== Os04g0244400 (Prostaglandin E synthase 2), Oryza sativa [B9FE29] ==

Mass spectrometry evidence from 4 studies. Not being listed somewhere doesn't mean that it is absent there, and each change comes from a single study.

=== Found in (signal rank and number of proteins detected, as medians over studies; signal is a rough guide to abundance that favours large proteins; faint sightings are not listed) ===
cultured cells; rank 1300 of 1900 (1 study)
shoot; rank 2600 of 4300 (1 study)
shoot (Oryza sativa with Rhizoctonia solani); rank 2700 of 4300 (1 study)
leaf; rank 4200 of 7700 (2 studies, 3600 to 4700)
seed; rank 3900 of 6000 (1 study)